== Gossypium hirsutum LOC107887435 (14-3-3 protein 6) ==

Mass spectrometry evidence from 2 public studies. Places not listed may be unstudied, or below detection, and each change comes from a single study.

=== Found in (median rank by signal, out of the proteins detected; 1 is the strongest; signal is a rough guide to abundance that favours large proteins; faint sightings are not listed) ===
anther	rank 260 of 3100 (1 study)
pollen	rank 170 of 810 (1 study)
pollen, binucleate microspore stage	rank 690 of 4500 (1 study)
pollen, uninucleate microspore stage	rank 690 of 4400 (1 study)
leaf	rank 580 of 3000 (1 study)
mature pollen	rank 720 of 4400 (1 study)
pollen, tetrad stage	rank 830 of 4400 (1 study)